## JEQ12_017615 – Major facilitator superfamily (MFS) profile domain-containing protein, Ovis aries

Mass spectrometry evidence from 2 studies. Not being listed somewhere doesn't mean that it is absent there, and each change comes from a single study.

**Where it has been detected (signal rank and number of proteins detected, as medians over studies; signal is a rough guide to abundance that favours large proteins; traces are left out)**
liver	no. 1100 of 4800 (1 study)

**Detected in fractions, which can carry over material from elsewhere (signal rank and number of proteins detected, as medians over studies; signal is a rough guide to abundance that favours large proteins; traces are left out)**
amniotic epithelial cells, microvesicle-depleted culture medium	no. 250 of 2100 (1 study)
amniotic epithelial cells, culture medium	no. 450 of 2400 (1 study)